## Chlorocebus sabaeus LRRN4CL (LRRN4 C-terminal like)

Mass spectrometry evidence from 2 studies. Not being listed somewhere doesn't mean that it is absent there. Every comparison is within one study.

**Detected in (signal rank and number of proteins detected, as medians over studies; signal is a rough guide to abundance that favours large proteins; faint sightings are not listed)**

• Vero E6 cells: no. 2700 of 5100 (2 studies, 2600 to 2800)
• Vero E6 cells (Chlorocebus sabaeus with Severe acute respiratory syndrome coronavirus 2): no. 3600 of 6100 (1 study)

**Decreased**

• Vero E6 African green monkey kidney cells; SARS-CoV-2 infection (24 h) vs mock: 1.5x (n=3)